## TIGAR, Fructose-2,6-bisphosphatase TIGAR, Homo sapiens (entries 1 to 237 of 713)

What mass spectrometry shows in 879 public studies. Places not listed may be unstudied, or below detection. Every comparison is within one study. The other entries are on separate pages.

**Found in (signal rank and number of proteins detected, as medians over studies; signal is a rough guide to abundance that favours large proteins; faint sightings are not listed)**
blood outgrowth endothelial cells [no. 540 of 8300 (1 study)]
lung endothelial cells [no. 590 of 8500 (1 study)]
kidney endothelial cells [no. 620 of 8500 (1 study)]
Flp-In 293 cells [no. 620 of 7700 (1 study)]
VL-17A cells [no. 550 of 6100 (1 study)]
liver endothelial cells [no. 650 of 8400 (1 study)]
limbal epithelial stem cells [no. 480 of 4100 (1 study)]
cardiac endothelial cells [no. 690 of 8400 (1 study)]
HEK293 Flp-In cells [no. 720 of 8400 (1 study)]
brain endothelial cells [no. 750 of 8500 (1 study)]
microglia [no. 710 of 7200 (1 study)]
mature monocyte-derived dendritic cells (Homo sapiens with human herpesvirus 2) [no. 580 of 3800 (1 study)]
A2780 cells [no. 810 of 6100 (4 studies, 410 to 1300)]
2102Ep cells [no. 600 of 3200 (1 study)]
AGS cells [no. 770 of 5300 (3 studies, 590 to 860)]
monocyte-derived mature dendritic cells (Homo sapiens with Human alphaherpesvirus 2) [no. 680 of 3900 (1 study)]
mature monocyte-derived dendritic cells (Homo sapiens with human herpesvirus 1) [no. 720 of 3800 (1 study)]
NCM460 cells [no. 440 of 1300 (1 study)]
K029A cells [no. 970 of 6600 (1 study)]
endothelial colony forming cells [no. 1100 of 8300 (1 study)]
NT2 cells [no. 950 of 6100 (2 studies, 890 to 1000)]
intrahepatic cholangiocarcinoma cell lines [no. 620 of 2700 (1 study)]
mature monocyte-derived dendritic cells [no. 760 of 3800 (1 study)]
monocyte-derived mature dendritic cells (Homo sapiens with Human alphaherpesvirus 1) [no. 780 of 3900 (1 study)]
monocyte-derived mature dendritic cells [no. 780 of 3900 (1 study)]
trophoblast stem cells [no. 920 of 5200 (2 studies, 440 to 1400)]
podocytes [no. 670 of 2700 (2 studies, 540 to 800)]
skin organoid epidermis [no. 1100 of 7100 (1 study)]
iPSC-derived microglia [no. 960 of 4800 (4 studies, 660 to 2700)]
blastocyst [no. 1100 of 5800 (1 study)]
low-grade serous ovarian carcinoma cell lines [no. 1100 of 5500 (1 study)]
iPSC-derived endothelial cells [no. 1200 of 6700 (1 study)]
trophectoderm-like cells [no. 1400 of 8600 (1 study)]
colon cancer cells [no. 1200 of 6100 (1 study)]
MelJuSo cells [no. 1300 of 6700 (1 study)]
LPS141 cells [no. 1300 of 6600 (1 study)]
U2OS cells [no. 1100 of 5200 (18 studies, middle half 900 to 1500)]
HUVEC [no. 1300 of 6500 (5 studies, 930 to 1500)]
EA.hy926 cells [no. 1400 of 7900 (2 studies, 1100 to 1700)]
monocyte-derived dendritic cells [no. 740 of 2100 (1 study)]
ACHN cells [no. 940 of 3400 (1 study)]
IMR-90 cells [no. 1400 of 7500 (1 study)]
medulloblastoma tumor [no. 1500 of 8300 (1 study)]
N/TERT keratinocytes [no. 1100 of 4700 (1 study)]
MAST109 cells [no. 1500 of 8700 (1 study)]
lymphoma cell lines [no. 1600 of 9100 (1 study)]
KCNR cells [no. 1600 of 8700 (1 study)]
lentoid bodies [no. 1600 of 8700 (1 study)]
HMEC-1 cells [no. 970 of 3300 (1 study)]
LS1034 cells [no. 1500 of 7900 (1 study)]
UPMM3 cells [no. 960 of 3200 (1 study)]
umbilical vein endothelial cells [no. 1300 of 5900 (3 studies, 1100 to 2500)]
cultured breast cell line [no. 1400 of 6900 (1 study)]
skeletal muscle myotubes [no. 1000 of 3400 (2 studies, 860 to 1200)]
neuroepithelial stem cells [no. 980 of 3200 (1 study)]
UPMM2 cells [no. 950 of 3000 (1 study)]
monocyte-derived macrophages [no. 1200 of 4300 (7 studies, 610 to 2000)]
patient-derived glioblastoma cells [no. 1200 of 4100 (1 study)]
circulating osteoprogenitor cells [no. 970 of 2900 (1 study)]
macrophages [no. 1100 of 3900 (1 study)]
organotypic epidermis [no. 1500 of 6700 (1 study)]
WM239A cells [no. 1600 of 7200 (1 study)]
cholangiocytes [no. 1600 of 7500 (1 study)]
fibroblasts (Homo sapiens with human cytomegalovirus) [no. 1500 of 6600 (1 study)]
patient-derived tumoroids [no. 1500 of 6600 (1 study)]
aortic endothelial cells [no. 1500 of 6100 (2 studies, 790 to 2200)]
BeWo b30 cells [no. 1200 of 4000 (1 study)]
A549 cells (Homo sapiens with Influenza B virus) [no. 1400 of 5300 (1 study)]
mammary epithelial and breast cancer cell lines [no. 1300 of 4300 (1 study)]
gingival fibroblasts (Homo sapiens with Human alphaherpesvirus 1) [no. 1400 of 5200 (1 study)]
A549 cells (Homo sapiens with Influenza A virus) [no. 1600 of 7100 (4 studies, 1500 to 2300)]
jejunal enteroids [no. 1600 of 6700 (1 study)]
dermal lymphatic endothelial cells [no. 1300 of 4600 (1 study)]
endothelial cells [no. 1300 of 4300 (1 study)]
coronary artery endothelial cells [no. 1200 of 3900 (4 studies, 840 to 1500)]
HMy2.C1R cells [no. 1700 of 7700 (1 study)]
AMO-1 cells [no. 1400 of 5300 (1 study)]
OVCAR-8 cells [no. 1500 of 6000 (3 studies, 1400 to 3200)]
MNT-1 cells [no. 1500 of 5800 (2 studies, 1200 to 1800)]
MD55A3 cells [no. 1700 of 7700 (1 study)]
SW1990 cells [no. 1700 of 7000 (1 study)]
hTERT RPE-1 cells [no. 1700 of 7100 (3 studies, 1200 to 2500)]
QBI-293 cells [no. 1700 of 7000 (1 study)]
LGG275 astrocytoma cells [no. 1500 of 5300 (1 study)]
lung microvascular endothelial cells [no. 1400 of 4600 (1 study)]
iPSC-derived macrophages [no. 1400 of 4500 (4 studies, 860 to 1700)]
HEK293A cells [no. 1300 of 4400 (1 study)]
MKN45 cells [no. 1000 of 2400 (1 study)]
intestinal epithelial cell monolayers [no. 1500 of 5500 (1 study)]
ACH-3P cells [no. 1000 of 2600 (1 study)]
A549 cells (Homo sapiens with Simian adenovirus Y25 with Severe acute respiratory syndrome coronavirus 2) [no. 1600 of 6400 (1 study)]
Caki-1 cells [no. 1100 of 2800 (2 studies, 840 to 1300)]
H4 neuroglioma cells [no. 1200 of 3500 (1 study)]
UPMD2 cells [no. 1200 of 3200 (1 study)]
dermal fibroblasts [no. 1600 of 5800 (7 studies, 1300 to 2100)]
dermal microvascular endothelial cells [no. 1700 of 6700 (2 studies)]
hCMEC/D3 cells [no. 1500 of 5500 (2 studies, 850 to 2200)]
Mast97 cells [no. 2000 of 8700 (1 study)]
intermediate monocytes [no. 1300 of 4100 (1 study)]
epidermal keratinocytes [no. 760 of 1300 (1 study)]
HCT-15 cells [no. 1500 of 5400 (1 study)]
neural progenitor cells [no. 1600 of 5700 (5 studies, 1000 to 3700)]
SK-MEL-147 cells [no. 1900 of 8000 (1 study)]
iPSC-derived astrocytes [no. 1800 of 6900 (3 studies, 1300 to 3100)]
myoblasts (Homo sapiens with Zika virus) [no. 1200 of 3300 (1 study)]
epidermis of skin equivalent [no. 1300 of 3700 (1 study)]
cardiac fibroblasts [no. 1200 of 3200 (2 studies)]
Ishikawa cells [no. 1600 of 5400 (2 studies, 1500 to 1700)]
OKF6/TERT1 cells [no. 1400 of 4100 (1 study)]
Caco-2 cells [no. 1700 of 5700 (4 studies, 570 to 2300)]
HBEC3-KT cells [no. 1500 of 4600 (1 study)]
differentiated neural progenitor cells [no. 1700 of 5900 (1 study)]
bronchoalveolar lavage fluid [no. 1300 of 3200 (2 studies, 830 to 1700)]
SK-MEL-2 cells [no. 1800 of 6600 (1 study)]
HUVEC-CS cells [no. 1700 of 5900 (1 study)]
H1299 cells [no. 1900 of 7300 (3 studies, 940 to 3000)]
MCF10A cells [no. 1700 of 6000 (8 studies, middle half 1700 to 2900)]
HCC1937 cells [no. 1400 of 4100 (1 study)]
ovarian clear cell carcinoma cells [no. 1800 of 6100 (1 study)]
pancreatic stellate cells [no. 1500 of 4200 (1 study)]
DAOY cells [no. 1700 of 5900 (2 studies, 1300 to 2200)]
SW1463 cells [no. 2100 of 8600 (1 study)]
A549 cells [no. 1800 of 6300 (27 studies, middle half 1200 to 2300)]
Hs68 cells [no. 780 of 1200 (1 study)]
NCI-H292 cells [no. 1000 of 2000 (1 study)]
HFFF-TERT fibroblasts (Homo sapiens with human cytomegalovirus) [no. 1800 of 5800 (1 study)]
RKO cells [no. 1700 of 5600 (8 studies, middle half 1500 to 2500)]
brain microvascular endothelial cells [no. 1600 of 4900 (5 studies, 1300 to 1700)]
AC16 cells (Homo sapiens with Severe acute respiratory syndrome coronavirus 2) [no. 1600 of 4400 (1 study)]
iPSC-derived myoblasts [no. 1800 of 5700 (1 study)]
urothelial cells (Homo sapiens with BK polyomavirus) [no. 2000 of 7500 (1 study)]
cytotrophoblast progenitor cells [no. 1300 of 2900 (1 study)]
keratinocytes [no. 1500 of 4100 (6 studies, 320 to 2200)]
urothelial cells [no. 2100 of 7500 (1 study)]
placenta barrier model [no. 2000 of 7000 (1 study)]
myoblasts [no. 1200 of 2700 (2 studies, 1200 to 1300)]
head and neck squamous cell carcinoma tumor [no. 2300 of 9200 (1 study)]
olfactory neuroepithelial cells [no. 1300 of 2900 (1 study)]
HEK293T cells [no. 1800 of 5400 (41 studies, middle half 1500 to 2900)]
NB1 cells [no. 2200 of 8300 (2 studies, 2000 to 2500)]
dental pulp stem cells [no. 1600 of 4400 (1 study)]
BT40 cells [no. 1700 of 4600 (1 study)]
WI-38 cells [no. 1200 of 2500 (1 study)]
SK-MEL-239 cells [no. 1700 of 4700 (1 study)]
JeKo-1 cells [no. 1900 of 5500 (1 study)]
HT-29 cells [no. 2300 of 8300 (4 studies, 1700 to 2300)]
LN-229 cells [no. 1300 of 2900 (1 study)]
tumor interstitial fluid [no. 1200 of 2200 (1 study)]
retinal pigment epithelium [no. 2100 of 7100 (1 study)]
A375R cells [no. 1900 of 5600 (1 study)]
BT-474 cells [no. 2000 of 6100 (3 studies, 1800 to 3900)]
HT-1080 cells [no. 1800 of 5000 (5 studies, 1100 to 3400)]
RD cells [no. 2200 of 7700 (2 studies)]
trophectoderm stem cells [no. 1400 of 3000 (1 study)]
parietal cortex [no. 1500 of 3700 (1 study)]
HFFF-TERT fibroblasts [no. 2100 of 6900 (2 studies, 1800 to 2500)]
MDA-MB-415 cells [no. 1600 of 4000 (1 study)]
NCI-H929 cells [no. 2300 of 8500 (1 study)]
T24 cells [no. 1900 of 5700 (3 studies, 1300 to 2800)]
iPSC-derived cardiomyocytes [no. 2000 of 6000 (5 studies, 1200 to 6200)]
bone marrow mesenchymal progenitor cells [no. 1500 of 3500 (1 study)]
kidney tubular epithelial cells [no. 2500 of 9200 (1 study)]
hepatocyte spheroids [no. 1400 of 3100 (1 study)]
A375 cells [no. 2000 of 6000 (12 studies, middle half 1700 to 2700)]
SiHa cells (Homo sapiens with Human papillomavirus type 16) [no. 1600 of 3900 (1 study)]
HFFF-TERT fibroblasts (Homo sapiens with Vaccinia virus) [no. 2100 of 6900 (2 studies, 1800 to 2500)]
SIG-M5 cells [no. 2000 of 5800 (1 study)]
MCF-7 cells [no. 1900 of 5400 (23 studies, middle half 1700 to 2300)]
H4 cells [no. 1800 of 5100 (1 study)]
internal thoracic artery endothelial cells [no. 1400 of 3000 (1 study)]
differentiated neurons [no. 1500 of 3200 (1 study)]
melanoma tumor [no. 1300 of 2700 (1 study)]
bronchial epithelial cells (Homo sapiens with Severe acute respiratory syndrome coronavirus 2) [no. 1900 of 5400 (1 study)]
Panc-1 cells [no. 2000 of 6200 (6 studies, 1300 to 2900)]
PANC-1 and stellate cell co-culture [no. 1200 of 2200 (1 study)]
1321N1 cells [no. 2700 of 11000 (1 study)]
SK-HEP-1 cells [no. 1600 of 3600 (1 study)]
bronchial epithelial cells (Homo sapiens with Severe acute respiratory syndrome-related coronavirus) [no. 1900 of 5400 (1 study)]
MIA PaCa-2 cells [no. 2000 of 5600 (10 studies, middle half 1400 to 2300)]
CaOV3 cells [no. 1900 of 5000 (1 study)]
naive pluripotent stem cells [no. 1700 of 4300 (1 study)]
adipocytes [no. 1500 of 3000 (1 study)]
Panc 10.05 cells [no. 2000 of 5500 (1 study)]
iPSC-derived midbrain dopaminergic neurons [no. 2200 of 6800 (2 studies, 1700 to 2600)]
neural stem cells [no. 2400 of 8400 (2 studies, 2200 to 2600)]
BJ fibroblasts [no. 1300 of 2500 (1 study)]
glioblastoma cells [no. 2200 of 6800 (4 studies, 1700 to 3100)]
pancreatic β-like cell spheroids [no. 1300 of 2400 (1 study)]
MRC-5 cells [no. 2100 of 5900 (1 study)]
stratum corneum [no. 1600 of 3500 (1 study)]
H226 cells [no. 1500 of 3100 (1 study)]
enteroids [no. 2200 of 6300 (1 study)]
bone marrow mesenchymal stromal cells [no. 2100 of 5800 (1 study)]
pluripotent stem cells [no. 2100 of 5600 (1 study)]
Ramos cells [no. 2000 of 5500 (4 studies, 1600 to 2300)]
medulla oblongata [no. 1500 of 2900 (1 study)]
NCI-H23 cells [no. 2000 of 5400 (2 studies, 860 to 3200)]
OMM2.5 cells [no. 1600 of 3400 (1 study)]
cerebral cortex [no. 2000 of 5500 (5 studies, 1600 to 2400)]
SW620 cells [no. 2000 of 5000 (4 studies, 1500 to 2900)]
SD-1 cells [no. 2100 of 5700 (1 study)]
bladder cancer cell lines [no. 1900 of 4900 (1 study)]
RCC4 cells [no. 2200 of 6300 (1 study)]
HAP1 cells [no. 2300 of 7100 (11 studies, middle half 1600 to 2900)]
HPNE cells [no. 2000 of 4900 (1 study)]
oral squamous cell carcinoma [no. 1900 of 4600 (1 study)]
MUTZ-3 cells [no. 1800 of 4200 (1 study)]
Huh1 cells [no. 2100 of 5900 (2 studies, 2000 to 2300)]
iPSC-derived astrocytes (Homo sapiens with JC polyomavirus) [no. 2400 of 7600 (1 study)]
iPSC-derived dopaminergic neurons [no. 2600 of 8800 (1 study)]
medulloblastoma [no. 2500 of 7700 (2 studies, 1400 to 3500)]
MRC-5 cells (Homo sapiens with Simian adenovirus Y25 with Severe acute respiratory syndrome coronavirus 2) [no. 2200 of 5900 (1 study)]
A549-hACE2 cells (Homo sapiens with Severe acute respiratory syndrome coronavirus 2) [no. 2300 of 6700 (1 study)]
PC-3 cells [no. 2400 of 7200 (6 studies, 1700 to 3900)]
ChiPS4 cells [no. 1800 of 3900 (1 study)]
DLD-1 cells [no. 2000 of 4600 (7 studies, 1700 to 2700)]
pancreatic duct-like organoids [no. 2000 of 5000 (2 studies, 1600 to 2500)]
SeAx cells [no. 1700 of 3500 (1 study)]
OECM-1 cells [no. 2300 of 6700 (1 study)]
cardiac organoids [no. 2100 of 5200 (2 studies, 1900 to 2300)]
Jurkat cells [no. 2300 of 6300 (16 studies, middle half 1800 to 3200)]
HPAC cells [no. 1900 of 4300 (2 studies, 1600 to 2200)]
H9 embryonic stem cells [no. 1900 of 4600 (1 study)]
ECRF24 cells [no. 1700 of 3300 (1 study)]
RPE1 cells [no. 1900 of 4200 (2 studies, 1600 to 2100)]
SNU-C5 cells (Homo sapiens with Escherichia coli) [no. 2800 of 9100 (1 study)]
MO3.13 cells [no. 1400 of 2400 (2 studies, 750 to 2100)]
cancer-associated fibroblasts [no. 2400 of 6700 (2 studies, 1600 to 3100)]
A549-hACE2 cells [no. 2400 of 6700 (1 study)]
451Lu cells [no. 1800 of 4000 (1 study)]
NALM-6 cells [no. 2600 of 8100 (1 study)]
HepAD38 cells [no. 1900 of 4400 (1 study)]
GP2d cells [no. 2300 of 6200 (1 study)]
2-cell embryo [no. 2300 of 6100 (1 study)]
iPSC-derived retinal pigment epithelium [no. 2600 of 7600 (1 study)]
rectal cancer [no. 1900 of 4000 (1 study)]
CD4+ CAR-T cells [no. 2100 of 5100 (1 study)]